Mafk MAF bZIP transcription factor K in Rattus norvegicus

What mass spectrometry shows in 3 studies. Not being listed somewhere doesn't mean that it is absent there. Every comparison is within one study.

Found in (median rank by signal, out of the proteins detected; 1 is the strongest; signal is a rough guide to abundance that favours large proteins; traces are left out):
  R28 cells [#2400 of 4200 (1 study)]
  INS-1 cells [#3400 of 5000 (1 study)]

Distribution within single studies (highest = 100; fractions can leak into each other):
  fractions of INS-1E cells: nucleus 100, whole 14, membranes 11

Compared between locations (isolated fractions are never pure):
  nucleus vs total lysate, in Rattus norvegicus INS-1E cells: 6.6-fold higher (n=3)